purD Phosphoribosylamine--glycine ligase in Pseudomonas putida

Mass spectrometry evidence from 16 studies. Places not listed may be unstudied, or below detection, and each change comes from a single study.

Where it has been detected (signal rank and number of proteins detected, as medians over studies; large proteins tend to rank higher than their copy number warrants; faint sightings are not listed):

• cultured cells	#370 of 2000 (16 studies, middle half 320 to 460)

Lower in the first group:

• engineered Pseudomonas putida KT2440 strain 2162 cells | gacA deletion vs parent strain | 1.9× (n=4)
• Pseudomonas putida KT2440 wild-type strain cultures | acetate vs glucose as carbon source | 2× (n=3)
• Pseudomonas putida KT2440 cells in early exponential growth | 30 mM NaF vs no NaF in PP_3125 deletion | 1.8× (n=3)